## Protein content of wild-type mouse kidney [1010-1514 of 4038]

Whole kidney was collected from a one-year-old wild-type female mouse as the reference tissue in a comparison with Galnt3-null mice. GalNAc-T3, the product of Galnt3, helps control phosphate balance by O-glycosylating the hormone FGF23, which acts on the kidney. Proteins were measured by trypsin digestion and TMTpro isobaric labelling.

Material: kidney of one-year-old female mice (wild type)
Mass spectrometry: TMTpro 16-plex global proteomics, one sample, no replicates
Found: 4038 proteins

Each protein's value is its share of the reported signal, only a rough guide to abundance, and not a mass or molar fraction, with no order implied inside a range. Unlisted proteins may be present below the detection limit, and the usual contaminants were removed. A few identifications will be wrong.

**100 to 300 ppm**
Abcb7 (Iron-sulfur clusters transporter ABCB7, mitochondrial)
Abcb8 (Mitochondrial potassium channel ATP-binding subunit)
Abhd11 (sn-1-specific diacylglycerol lipase ABHD11)
Ablim1 (Actin-binding LIM protein 1)
Acmsd (2-amino-3-carboxymuconate-6-semialdehyde decarboxylase)
Acot4 (Peroxisomal succinyl-coenzyme A thioesterase)
Acp1 (Low molecular weight phosphotyrosine protein phosphatase)
Acp6 (Lysophosphatidic acid phosphatase type 6)
Acss2 (Acetyl-coenzyme A synthetase, cytoplasmic)
Acyp1 (Acylphosphatase-1)
Acyp2 (Acylphosphatase-2)
Adsl (Adenylosuccinate lyase)
Afdn (Afadin)
Afg1l (AFG1-like ATPase)
Agpat3 (1-acyl-sn-glycerol-3-phosphate acyltransferase gamma)
Agxt2 (Alanine--glyoxylate aminotransferase 2, mitochondrial)
Ahcyl2 (Putative adenosylhomocysteinase 3)
Ahsa1 (Activator of 90 kDa heat shock protein ATPase homolog 1)
Akap12 (A-kinase anchor protein 12)
Akr1b7 (Aldo-keto reductase family 1 member B7)
Akr1c13 (Aldo-keto reductase family 1 member C13)
Akr1c18 (Aldo-keto reductase family 1 member C18)
Amn (Protein amnionless)
Anp32e (Acidic leucine-rich nuclear phosphoprotein 32 family member E)
Aoc3 (Amine oxidase [copper-containing] 3)
Ap3b1 (AP-3 complex subunit beta-1)
Api5 (Apoptosis inhibitor 5)
Apoa2 (Apolipoprotein A-II)
Apob (Apolipoprotein B-100)
Apoc1 (Apolipoprotein C-I)
Apoh (Beta-2-glycoprotein 1)
Apoo (MICOS complex subunit Mic26)
Apool (MICOS complex subunit Mic27)
Arcn1 (Coatomer subunit delta)
Arf2 (ADP-ribosylation factor 2)
Arfgef2 (Brefeldin A-inhibited guanine nucleotide-exchange protein 2)
Arhgap1 (Rho GTPase-activating protein 1)
Arl3 (ADP-ribosylation factor-like protein 3)
Arpc1b (Actin-related protein 2/3 complex subunit 1B)
Arpc5 (Actin-related protein 2/3 complex subunit 5)
Aspa (Aspartoacylase)
Atad1 (Outer mitochondrial transmembrane helix translocase)
Atl3 (Atlastin-3)
Atp5mf (ATP synthase F(0) complex subunit f, mitochondrial)
Atp6v1g1 (V-type proton ATPase subunit G 1)
Atxn10 (Ataxin-10)
Bcam (Basal cell adhesion molecule)
Bckdhb (2-oxoisovalerate dehydrogenase subunit beta, mitochondrial)
Bcl2l13 (Bcl-2-like protein 13)
Blvra (Biliverdin reductase A)
Btf3 (Transcription factor BTF3)
C4b (Complement C4-B)
Cab39 (Calcium-binding protein 39)
Cacna2d1 (Voltage-dependent calcium channel subunit alpha-2/delta-1)
Calu (Calumenin)
Capns1 (Calpain small subunit 1)
Caprin1 (Caprin-1)
Capza1 (F-actin-capping protein subunit alpha-1)
Cast (Calpastatin)
Cbr4 (3-oxoacyl-[acyl-carrier-protein] reductase)
Cbx1 (Chromobox protein homolog 1)
Ccdc90b (Coiled-coil domain-containing protein 90B, mitochondrial)
Cd2ap (CD2-associated protein)
Cdc37 (Hsp90 co-chaperone Cdc37)
Cdc42bpb (Serine/threonine-protein kinase MRCK beta)
Cdv3 (Protein CDV3)
Cenpv (Centromere protein V)
Cfb (Complement factor B)
Cgn (Cingulin)
Cgnl1 (Cingulin-like protein 1)
Clip1 (CAP-Gly domain-containing linker protein 1)
Clpp (ATP-dependent Clp protease proteolytic subunit, mitochondrial)
Clta (Clathrin light chain A)
Cluh (Clustered mitochondria protein homolog)
Cmas (N-acylneuraminate cytidylyltransferase)
Cmpk2 (UMP-CMP kinase 2, mitochondrial)
Cnbp (CCHC-type zinc finger nucleic acid binding protein)
Cnn2 (Calponin-2)
Cobll1 (Cordon-bleu protein-like 1)
Col14a1 (Collagen alpha-1(XIV) chain)
Col18a1 (Collagen alpha-1(XVIII) chain)
Cops2 (COP9 signalosome complex subunit 2)
Cops4 (COP9 signalosome complex subunit 4)
Coq9 (Ubiquinone biosynthesis protein COQ9, mitochondrial)
Coro1b (Coronin-1B)
Coro7 (Coronin-7)
Cox6a1 (Cytochrome c oxidase subunit 6A1, mitochondrial)
Cpox (Oxygen-dependent coproporphyrinogen-III oxidase, mitochondrial)
Crip2 (Cysteine-rich protein 2)
Crk (Adapter molecule crk)
Csde1 (Cold shock domain-containing protein E1)
Csnk2a1 (Casein kinase II subunit alpha)
Cstb (Cystatin-B)
Ctbp1 (C-terminal-binding protein 1)
Ctnnd1 (Catenin delta-1)
Ctsa (Lysosomal protective protein)
Cul1 (Cullin-1)
Cul3 (Cullin-3)
Cyp2j5 (Cytochrome P450 2J5)
Cyp4b1 (Cytochrome P450 4B1)
Cyp51a1 (Lanosterol 14-alpha demethylase)
Dap3 (Small ribosomal subunit protein mS29)
Dbnl (Drebrin-like protein)
Ddc (Aromatic-L-amino-acid decarboxylase)
Ddi2 (Protein DDI1 homolog 2)
Ddx17 (Probable ATP-dependent RNA helicase DDX17)
Ddx6 (Probable ATP-dependent RNA helicase DDX6)
Decr2 (Peroxisomal 2,4-dienoyl-CoA reductase [(3E)-enoyl-CoA-producing])
Dhrs1 (Dehydrogenase/reductase SDR family member 1)
Dlg1 (Disks large homolog 1)
Dnajc3 (DnaJ homolog subfamily C member 3)
Dnm3 (Dynamin-3)
Dnpep (Aspartyl aminopeptidase)
Dpyd (Dihydropyrimidine dehydrogenase [NADP(+)])
Dync1i2 (Cytoplasmic dynein 1 intermediate chain 2)
Dynll2 (Dynein light chain 2, cytoplasmic)
Ecpas (Proteasome adapter and scaffold protein ECM29)
Eef1b (Elongation factor 1-beta)
Ehd3 (EH domain-containing protein 3)
Eif1ax (Eukaryotic translation initiation factor 1A, X-chromosomal)
Eif2s3x (Eukaryotic translation initiation factor 2 subunit 3, X-linked)
Eif3b (Eukaryotic translation initiation factor 3 subunit B)
Eif3d (Eukaryotic translation initiation factor 3 subunit D)
Eif3e (Eukaryotic translation initiation factor 3 subunit E)
Eif3f (Eukaryotic translation initiation factor 3 subunit F)
Eif3i (Eukaryotic translation initiation factor 3 subunit I)
Eif3l (Eukaryotic translation initiation factor 3 subunit L)
Eif4g2 (Eukaryotic translation initiation factor 4 gamma 2)
Eif5 (Eukaryotic translation initiation factor 5)
Eif6 (Eukaryotic translation initiation factor 6)
Elavl1 (ELAV-like protein 1)
Elob (Elongin-B)
Enpp3 (Ectonucleotide pyrophosphatase/phosphodiesterase family member 3)
Epb42 (Protein 4.2)
Eps15l1 (Epidermal growth factor receptor substrate 15-like 1)
Erp29 (Endoplasmic reticulum resident protein 29)
Erp44 (Endoplasmic reticulum resident protein 44)
Ethe1 (Persulfide dioxygenase ETHE1, mitochondrial)
Faah (Fatty-acid amide hydrolase 1)
Fabp5 (Fatty acid-binding protein 5)
Fam162a (Protein FAM162A)
Fbp2 (Fructose-1,6-bisphosphatase isozyme 2)
Fdps (Farnesyl pyrophosphate synthase)
Fermt3 (Fermitin family homolog 3)
Fgf1 (Fibroblast growth factor 1)
Fggy (FGGY carbohydrate kinase domain-containing protein)
Fhl2 (Four and a half LIM domains protein 2)
Fkbp2 (Peptidyl-prolyl cis-trans isomerase FKBP2)
Fkbp3 (Peptidyl-prolyl cis-trans isomerase FKBP3)
Flot2 (Flotillin-2)
Fundc2 (FUN14 domain-containing protein 2)
Fuom (Fucose mutarotase)
Galk1 (Galactokinase)
Gcat (2-amino-3-ketobutyrate coenzyme A ligase, mitochondrial)
Gimap4 (GTPase IMAP family member 4)
Gipc2 (PDZ domain-containing protein GIPC2)
Glb1 (Beta-galactosidase)
Glrx5 (Glutaredoxin-related protein 5, mitochondrial)
Gmds (GDP-mannose 4,6 dehydratase)
Gmfb (Glia maturation factor beta)
Gmpr2 (GMP reductase 2)
Gmps (GMP synthase [glutamine-hydrolyzing])
Gphn (Gephyrin)
Gps1 (COP9 signalosome complex subunit 1)
Gspt1 (Eukaryotic peptide chain release factor GTP-binding subunit ERF3A)
Gstt3 (Glutathione S-transferase theta-3)
Gys1 (Glycogen [starch] synthase, muscle)
H2az2 (Histone H2A.V)
H6pd (GDH/6PGL endoplasmic bifunctional protein)
Hars1 (Histidine--tRNA ligase, cytoplasmic)
Hdhd2 (Haloacid dehalogenase-like hydrolase domain-containing protein 2)
Hebp1 (Heme-binding protein 1)
Hexb (Beta-hexosaminidase subunit beta)
Hip1r (Huntingtin-interacting protein 1-related protein)
Hk2 (Hexokinase-2)
Hmgb2 (High mobility group protein B2)
Hnrnpa0 (Heterogeneous nuclear ribonucleoprotein A0)
Hnrnpa1 (Heterogeneous nuclear ribonucleoprotein A1)
Hnrnph2 (Heterogeneous nuclear ribonucleoprotein H2)
Hprt1 (Hypoxanthine-guanine phosphoribosyltransferase)
Hrg (Histidine-rich glycoprotein)
Hsd17b12 (Very-long-chain 3-oxoacyl-CoA reductase)
Hspb1 (Heat shock protein beta-1)
Icam1 (Intercellular adhesion molecule 1)
Ide (Insulin-degrading enzyme)
Idi1 (Isopentenyl-diphosphate Delta-isomerase 1)
Igbp1 (Immunoglobulin-binding protein 1)
Ilf2 (Interleukin enhancer-binding factor 2)
Impa1 (Inositol monophosphatase 1)
Irgm1 (Immunity-related GTPase family M protein 1)
Iscu (Iron-sulfur cluster assembly enzyme ISCU)
Isoc1 (Isochorismatase domain-containing protein 1)
Ist1 (IST1 homolog)
Itih1 (Inter-alpha-trypsin inhibitor heavy chain H1)
Itih2 (Inter-alpha-trypsin inhibitor heavy chain H2)
Itpa (Inosine triphosphate pyrophosphatase)
Jmjd6 (Bifunctional arginine demethylase and lysyl-hydroxylase JMJD6)
Jup (Junction plakoglobin)
Kars1 (Lysine--tRNA ligase)
Kctd12 (BTB/POZ domain-containing protein KCTD12)
Khdrbs1 (KH domain-containing, RNA-binding, signal transduction-associated protein 1)
Khsrp (Far upstream element-binding protein 2)
Klkb1 (Plasma kallikrein)
Kpna3 (Importin subunit alpha-4)
Kynu (Kynureninase)
Lama4 (Laminin subunit alpha-4)
Lamp1 (Lysosome-associated membrane glycoprotein 1)
Lamp2 (Lysosome-associated membrane glycoprotein 2)
Lars1 (Leucine--tRNA ligase, cytoplasmic)
Lman1 (Protein ERGIC-53)
Lpp (Lipoma-preferred partner homolog)
Lrp1 (Prolow-density lipoprotein receptor-related protein 1)
Lypla1 (Acyl-protein thioesterase 1)
M6pr (Cation-dependent mannose-6-phosphate receptor)
Man2a1 (Alpha-mannosidase 2)
Man2c1 (Alpha-mannosidase 2C1)
Maoa (Amine oxidase [flavin-containing] A)
Mapk1 (Mitogen-activated protein kinase 1)
Marcks (Myristoylated alanine-rich C-kinase substrate)
Mars1 (Methionine--tRNA ligase, cytoplasmic)
Mat2a (S-adenosylmethionine synthase isoform type-2)
Mavs (Mitochondrial antiviral-signaling protein)
Mdp1 (Magnesium-dependent phosphatase 1)
Me3 (NADP-dependent malic enzyme, mitochondrial)
Mecr (Enoyl-[acyl-carrier-protein] reductase, mitochondrial)
Metap2 (Methionine aminopeptidase 2)
Mlycd (Malonyl-CoA decarboxylase, mitochondrial)
Mpi (Mannose-6-phosphate isomerase)
Mprip (Myosin phosphatase Rho-interacting protein)
Mpst (3-mercaptopyruvate sulfurtransferase)
Mri1 (Methylthioribose-1-phosphate isomerase)
Mrps27 (Small ribosomal subunit protein mS27)
Msi2 (RNA-binding protein Musashi homolog 2)
Mtap (S-methyl-5'-thioadenosine phosphorylase)
Mtch2 (Mitochondrial carrier homolog 2)
Mthfs (5-formyltetrahydrofolate cyclo-ligase)
Mtnd1 (NADH-ubiquinone oxidoreductase chain 1)
Myef2 (Myelin expression factor 2)
Nadk2 (NAD kinase 2, mitochondrial)
Nap1l1 (Nucleosome assembly protein 1-like 1)
Nap1l4 (Nucleosome assembly protein 1-like 4)
Napa (Alpha-soluble NSF attachment protein)
Napg (Gamma-soluble NSF attachment protein)
Napsa (Napsin-A)
Nckap1 (Nck-associated protein 1)
Ndufa11 (NADH dehydrogenase [ubiquinone] 1 alpha subcomplex subunit 11)
Ndufa3 (NADH dehydrogenase [ubiquinone] 1 alpha subcomplex subunit 3)
Ndufb3 (NADH dehydrogenase [ubiquinone] 1 beta subcomplex subunit 3)
Ndufb6 (NADH dehydrogenase [ubiquinone] 1 beta subcomplex subunit 6)
Ndufb8 (NADH dehydrogenase [ubiquinone] 1 beta subcomplex subunit 8, mitochondrial)
Ndufb9 (NADH dehydrogenase [ubiquinone] 1 beta subcomplex subunit 9)
Nfs1 (Cysteine desulfurase)
Nipsnap3b (Protein NipSnap homolog 3B)
Nit1 (Deaminated glutathione amidase)
Nono (Non-POU domain-containing octamer-binding protein)
Npc2 (NPC intracellular cholesterol transporter 2)
Nrdc (Nardilysin)
Nsfl1c (NSFL1 cofactor p47)
Nt5c3a (Cytosolic 5'-nucleotidase 3A)
Nucb1 (Nucleobindin-1)
Nudc (Nuclear migration protein nudC)
Nudt2 (Bis(5'-nucleosyl)-tetraphosphatase [asymmetrical])
Ogn (Mimecan)
Osbp (Oxysterol-binding protein 1)
Osbpl8 (Oxysterol-binding protein-related protein 8)
Ostf1 (Osteoclast-stimulating factor 1)
Otub1 (Ubiquitin thioesterase OTUB1)
Oxsr1 (Serine/threonine-protein kinase OSR1)
Pafah1b1 (Platelet-activating factor acetylhydrolase IB subunit beta)
Pak2 (Serine/threonine-protein kinase PAK 2)
Pakap (PALM2-AKAP2 fusion protein)
Pbld1 (Phenazine biosynthesis-like domain-containing protein 1)
Pcbp2 (Poly(rC)-binding protein 2)
Pck2 (Phosphoenolpyruvate carboxykinase [GTP], mitochondrial)
Pcmt1 (Protein-L-isoaspartate(D-aspartate) O-methyltransferase)
Pcyt2 (Ethanolamine-phosphate cytidylyltransferase)
Pdhx (Pyruvate dehydrogenase protein X component, mitochondrial)
Pdlim2 (PDZ and LIM domain protein 2)
Pdxdc1 (Pyridoxal-dependent decarboxylase domain-containing protein 1)
Pepd (Xaa-Pro dipeptidase)
Pgp (Glycerol-3-phosphate phosphatase)
Phpt1 (14 kDa phosphohistidine phosphatase)
Phyh (Phytanoyl-CoA dioxygenase, peroxisomal)
Pi4ka (Phosphatidylinositol 4-kinase alpha)
Pip4k2c (Phosphatidylinositol 5-phosphate 4-kinase type-2 gamma)
Plvap (Plasmalemma vesicle-associated protein)
Pnn (Pinin)
Poldip2 (Polymerase delta-interacting protein 2)
Pon1 (Serum paraoxonase/arylesterase 1)
Ppl (Periplakin)
Ppp1ca (Serine/threonine-protein phosphatase PP1-alpha catalytic subunit)
Ppp1r1a (Protein phosphatase 1 regulatory subunit 1A)
Ppp1r1b (Protein phosphatase 1 regulatory subunit 1B)
Ppp1r7 (Protein phosphatase 1 regulatory subunit 7)
Ppp6r3 (Serine/threonine-protein phosphatase 6 regulatory subunit 3)
Prelp (Prolargin)
Prkaca (cAMP-dependent protein kinase catalytic subunit alpha)
Prkag1 (5'-AMP-activated protein kinase subunit gamma-1)
Prkar1a (cAMP-dependent protein kinase type I-alpha regulatory subunit)
Prmt1 (Protein arginine N-methyltransferase 1)
Prodh2 (Hydroxyproline dehydrogenase)
Prom1 (Prominin-1)
Psat1 (Phosphoserine aminotransferase)
Psip1 (PC4 and SFRS1-interacting protein)
Psmb1 (Proteasome subunit beta type-1)
Psmb2 (Proteasome subunit beta type-2)
Psmb3 (Proteasome subunit beta type-3)
Psmb4 (Proteasome subunit beta type-4)
Psmb5 (Proteasome subunit beta type-5)
Psmc6 (26S proteasome regulatory subunit 10B)
Psmd4 (26S proteasome non-ATPase regulatory subunit 4)
Psmd5 (26S proteasome non-ATPase regulatory subunit 5)
Pspc1 (Paraspeckle component 1)
Ptcd3 (Small ribosomal subunit protein mS39)
Ptges2 (Prostaglandin E synthase 2)
Ptges3 (Prostaglandin E synthase 3)
Ptgr3 (Prostaglandin reductase-3)
Ptma (Prothymosin alpha)
Ptpa (Serine/threonine-protein phosphatase 2A activator)
Pxn (Paxillin)
Qars1 (Glutamine--tRNA ligase)
Rab18 (Ras-related protein Rab-18)
Rab21 (Ras-related protein Rab-21)
Rab35 (Ras-related protein Rab-35)
Rab5c (Ras-related protein Rab-5C)
Rab6a (Ras-related protein Rab-6A)
Rabggta (Geranylgeranyl transferase type-2 subunit alpha)
Rad23a (UV excision repair protein RAD23 homolog A)
Rad23b (UV excision repair protein RAD23 homolog B)
Rala (Ras-related protein Ral-A)
Ranbp1 (Ran-specific GTPase-activating protein)
Rbbp4 (Histone-binding protein RBBP4)
Rbm25 (RNA-binding protein 25)
Rcc2 (Protein RCC2)
Retsat (All-trans-retinol 13,14-reductase)
Rhot1 (Mitochondrial Rho GTPase 1)
Rmdn3 (Regulator of microtubule dynamics protein 3)
Rnpep (Aminopeptidase B)
Rpl11 (Large ribosomal subunit protein uL5)
Rpl18 (Large ribosomal subunit protein eL18)
Rpl18a (Large ribosomal subunit protein eL20)
Rpl21 (Large ribosomal subunit protein eL21)
Rpl23a (Large ribosomal subunit protein uL23)
Rpl26 (Large ribosomal subunit protein uL24)
Rpl27 (Large ribosomal subunit protein eL27)
Rpl27a (Large ribosomal subunit protein uL15)
Rpl30 (Large ribosomal subunit protein eL30)
Rpl31 (Large ribosomal subunit protein eL31)
Rpl35a (Large ribosomal subunit protein eL33)
Rplp1 (Large ribosomal subunit protein P1)
Rps10 (Small ribosomal subunit protein eS10)
Rps15a (Small ribosomal subunit protein uS8)
Rps17 (Small ribosomal subunit protein eS17)
Rps18 (Small ribosomal subunit protein uS13)
Rps20 (Small ribosomal subunit protein uS10)
Rps21 (Small ribosomal subunit protein eS21)
Rps23 (Small ribosomal subunit protein uS12)
Rps24 (Small ribosomal subunit protein eS24)
Rps5 (Small ribosomal subunit protein uS7)
Rps6ka3 (Ribosomal protein S6 kinase alpha-3)
Rps8 (Small ribosomal subunit protein eS8)
Rras (Ras-related protein R-Ras)
Rtn4 (Reticulon-4)
Rtn4ip1 (NAD(P)H oxidoreductase RTN4IP1, mitochondrial)
Rufy3 (Protein RUFY3)
Ruvbl1 (RuvB-like 1)
Ruvbl2 (RuvB-like 2)
S100a1 (Protein S100-A1)
Safb2 (Scaffold attachment factor B2)
Scamp2 (Secretory carrier-associated membrane protein 2)
Scfd1 (Sec1 family domain-containing protein 1)
Scly (Selenocysteine lyase)
Sdr39u1 (Epimerase family protein SDR39U1)
Sec22b (Vesicle-trafficking protein SEC22b)
Sec61a1 (Protein transport protein Sec61 subunit alpha isoform 1)
Sec62 (Translocation protein SEC62)
Serpina1b (Alpha-1-antitrypsin 1-2)
Serpinf2 (Alpha-2-antiplasmin)
Set (Protein SET)
Sf3a1 (Splicing factor 3A subunit 1)
Sfxn3 (Sideroflexin-3)
Sgta (Small glutamine-rich tetratricopeptide repeat-containing protein alpha)
Sh3bgrl (Adapter Sh3bgrl)
Slc12a3 (Solute carrier family 12 member 3)
Slc12a7 (Solute carrier family 12 member 7)
Slc13a3 (Na(+)/dicarboxylate cotransporter 3)
Slc16a7 (Monocarboxylate transporter 2)
Slc22a12 (Solute carrier family 22 member 12)
Slc22a2 (Solute carrier family 22 member 2)
Slc25a15 (Mitochondrial ornithine transporter 1)
Slc27a1 (Long-chain fatty acid transport protein 1)
Slc2a1 (Solute carrier family 2, facilitated glucose transporter member 1)
Slc2a2 (Solute carrier family 2, facilitated glucose transporter member 2)
Slc30a9 (Proton-coupled zinc antiporter SLC30A9, mitochondrial)
Slc43a2 (Large neutral amino acids transporter small subunit 4)
Slc5a11 (Sodium/myo-inositol cotransporter 2)
Slc5a12 (Sodium-coupled monocarboxylate transporter 2)
Slc67a1 (Solute carrier family 22 member 18)
Slc7a8 (Large neutral amino acids transporter small subunit 2)
Smc1a (Structural maintenance of chromosomes protein 1A)
Smc3 (Structural maintenance of chromosomes protein 3)
Sncg (Gamma-synuclein)
Snrnp70 (U1 small nuclear ribonucleoprotein 70 kDa)
Snrpb (Small nuclear ribonucleoprotein-associated protein B)
Snta1 (Alpha-1-syntrophin)
Snx5 (Sorting nexin-5)
Snx9 (Sorting nexin-9)
Sod3 (Extracellular superoxide dismutase [Cu-Zn])
Sorbs3 (Vinexin)
Spg7 (Mitochondrial inner membrane m-AAA protease component paraplegin)
Srrt (Serrate RNA effector molecule homolog)
Srsf3 (Serine/arginine-rich splicing factor 3)
Srsf7 (Serine/arginine-rich splicing factor 7)
Stard10 (START domain-containing protein 10)
Stoml2 (Stomatin-like protein 2, mitochondrial)
Strap (Serine-threonine kinase receptor-associated protein)
Stx7 (Syntaxin-7)
Stxbp3 (Syntaxin-binding protein 3)
Sub1 (Activated RNA polymerase II transcriptional coactivator p15)
Syne1 (Nesprin-1)
Syne2 (Nesprin-2)
Tars1 (Threonine--tRNA ligase 1, cytoplasmic)
Tfam (Transcription factor A, mitochondrial)
Tgfbi (Transforming growth factor-beta-induced protein ig-h3)
Them4 (Acyl-coenzyme A thioesterase THEM4)
Thop1 (Thimet oligopeptidase)
Thrap3 (Thyroid hormone receptor-associated protein 3)
Timm13 (Mitochondrial import inner membrane translocase subunit Tim13)
Timm50 (Mitochondrial import inner membrane translocase subunit TIM50)
Timm8a1 (Mitochondrial import inner membrane translocase subunit Tim8 A)
Tjp2 (Tight junction protein 2)
Tm9sf2 (Transmembrane 9 superfamily member 2)
Tmpo (Lamina-associated polypeptide 2, isoforms alpha/zeta)
Tns3 (Tensin-3)
Tom1l2 (TOM1-like protein 2)
Tpd52l2 (Tumor protein D54)
Tpk1 (Thiamine pyrophosphokinase 1)
Tpp2 (Tripeptidyl-peptidase 2)
Trim28 (Transcription intermediary factor 1-beta)
Tsfm (Elongation factor Ts, mitochondrial)
Tspan8 (Tetraspanin-8)
Ttc36 (Tetratricopeptide repeat protein 36)
Twf1 (Twinfilin-1)
Txnl1 (Thioredoxin-like protein 1)
U2af2 (Splicing factor U2AF 65 kDa subunit)
Uap1l1 (UDP-N-acetylhexosamine pyrophosphorylase-like protein 1)
Uba2 (SUMO-activating enzyme subunit 2)
Uba3 (NEDD8-activating enzyme E1 catalytic subunit)
Ube2l3 (Ubiquitin-conjugating enzyme E2 L3)
Ube2m (NEDD8-conjugating enzyme Ubc12)
Ube2v1 (Ubiquitin-conjugating enzyme E2 variant 1)
Uchl3 (Ubiquitin carboxyl-terminal hydrolase isozyme L3)
Ucp1 (Mitochondrial brown fat uncoupling protein 1)
Uqcr10 (Cytochrome b-c1 complex subunit 9)
Usp14 (Ubiquitin carboxyl-terminal hydrolase 14)
Usp7 (Ubiquitin carboxyl-terminal hydrolase 7)
Usp9x (Ubiquitin carboxyl-terminal hydrolase 9X)
Vapa (Vesicle-associated membrane protein-associated protein A)
Vasp (Vasodilator-stimulated phosphoprotein)
Vat1 (Synaptic vesicle membrane protein VAT-1 homolog)
Vps26a (Vacuolar protein sorting-associated protein 26A)
Vps29 (Vacuolar protein sorting-associated protein 29)
Vps4a (Vacuolar protein sorting-associated protein 4A)
Washc2 (WASH complex subunit 2)
Ybx1 (Y-box-binding protein 1)

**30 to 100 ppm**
Abcc2 (ATP-binding cassette sub-family C member 2)
Acot8 (Acyl-coenzyme A thioesterase 8)
Aldh1a7 (Aldehyde dehydrogenase, cytosolic 1)
Ap1m1 (AP-1 complex subunit mu-1)
Arfgap2 (ADP-ribosylation factor GTPase-activating protein 2)
Arl8b (ADP-ribosylation factor-like protein 8B)
Atp2b4 (Plasma membrane calcium-transporting ATPase 4)
Cask (Peripheral plasma membrane protein CASK)
Cdhr5 (Cadherin-related family member 5)
Cfi (Complement factor I)
Cops3 (COP9 signalosome complex subunit 3)
Dera (Deoxyribose-phosphate aldolase)
Efhd2 (EF-hand domain-containing protein D2)
Eif3j2 (Eukaryotic translation initiation factor 3 subunit J-B)
Eif4a3 (Eukaryotic initiation factor 4A-III)
Farsa (Phenylalanine--tRNA ligase alpha subunit)
G3bp1 (Ras GTPase-activating protein-binding protein 1)
Gmpr (GMP reductase 1)
Gpt2 (Alanine aminotransferase 2)
Gucy1b1 (Guanylate cyclase soluble subunit beta-1)
Hmgn5 (High mobility group nucleosome-binding domain-containing protein 5)
Ktn1 (Kinectin)
Lyplal1 (Lysophospholipase-like protein 1)
Maip1 (m-AAA protease-interacting protein 1, mitochondrial)
Nans (N-acetylneuraminate-9-phosphate synthase)
Nqo2 (Ribosyldihydronicotinamide dehydrogenase [quinone])
P01637 (Ig kappa chain V-V region T1)
Pdcd5 (Programmed cell death protein 5)
Plaa (Phospholipase A-2-activating protein)
Ppm1g (Protein phosphatase 1G)
Prrc1 (Protein PRRC1)
Psmb6 (Proteasome subunit beta type-6)
Rheb (GTP-binding protein Rheb)
Rpl23 (Large ribosomal subunit protein uL14)
Rtcb (RNA-splicing ligase RtcB homolog)
Slc5a3 (Sodium/myo-inositol cotransporter)
Ssr3 (Translocon-associated protein subunit gamma)
Tmt1b (Thiol S-methyltransferase TMT1B)
Upf1 (Regulator of nonsense transcripts 1)
Vps13c (Intermembrane lipid transfer protein VPS13C)